Tropomodulin-1 (TMOD1), Bos taurus

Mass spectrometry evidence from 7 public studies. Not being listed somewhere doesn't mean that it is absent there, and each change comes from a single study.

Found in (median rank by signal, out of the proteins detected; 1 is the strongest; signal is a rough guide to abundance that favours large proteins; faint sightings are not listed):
- skeletal muscle; no. 210 of 940 (1 study)
- longissimus thoracis muscle; no. 380 of 600 (1 study)
- soft palate epithelial cells (Bos taurus with Foot-and-mouth disease virus); no. 1700 of 2400 (1 study)
- arcuate nucleus; no. 2500 of 4300 (1 study)
- myoblasts; no. 3300 of 4800 (1 study)

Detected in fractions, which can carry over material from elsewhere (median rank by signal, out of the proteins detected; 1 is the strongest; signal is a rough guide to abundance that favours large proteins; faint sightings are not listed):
- heart, mitochondria; no. 430 of 3500 (1 study)

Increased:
- conventional differentiation medium vs undifferentiated myoblasts in myoblast medium — primary bovine myoblast lines derived from skeletal muscle and expanded in culture — 3.1-fold (n=2)

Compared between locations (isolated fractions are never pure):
- endometrium vs oviduct — Bos taurus decellularized extracellular matrix — 1.9-fold lower (n=10)